Title: Aminoacrylate/iminopropionate hydrolase/deaminase (ridA), Pseudomonas putida

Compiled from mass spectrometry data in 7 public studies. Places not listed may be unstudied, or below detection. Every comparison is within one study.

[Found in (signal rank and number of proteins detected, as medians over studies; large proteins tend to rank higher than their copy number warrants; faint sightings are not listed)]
- cultured cells: no. 160 of 2100 (7 studies, 49 to 600)

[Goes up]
- CRISPRi PP_0368+PP_0812+PP_0813+PP_0815 vs control strain [Pseudomonas putida KT2440 CRISPRi strains engineered for isoprenol production]: 1.5-fold (n=3)
- CRISPRi PP_0814+PP_0815+PP_1506 vs control strain [Pseudomonas putida KT2440 CRISPRi strains engineered for isoprenol production]: 1.7-fold (n=3)

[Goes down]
- 50 uM PQQ vs DMSO, start-phase culture [Pseudomonas putida KT2440 cells]: 3.1-fold (n=4)